Title: Canis lupus OXCT1, Succinyl-CoA:3-ketoacid-coenzyme A transferase [F1PJ13]

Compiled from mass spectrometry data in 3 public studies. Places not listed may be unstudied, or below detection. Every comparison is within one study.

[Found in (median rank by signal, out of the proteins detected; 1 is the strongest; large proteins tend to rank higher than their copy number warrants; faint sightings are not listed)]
MDCK cells (Canis lupus familiaris with Influenza A virus)	#460 of 1300 (1 study)
SI-6 cells (Canis lupus familiaris with Influenza A virus)	#560 of 1300 (1 study)
endothelial colony-forming cells	#2900 of 7200 (1 study)

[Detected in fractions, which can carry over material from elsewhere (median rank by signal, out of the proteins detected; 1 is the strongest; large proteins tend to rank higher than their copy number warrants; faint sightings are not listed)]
duodenum, mucus	#680 of 3300 (1 study)
jejunum, mucus	#730 of 3500 (1 study)
ileum, mucus	#730 of 3100 (1 study)
proximal colon, mucus	#820 of 3200 (1 study)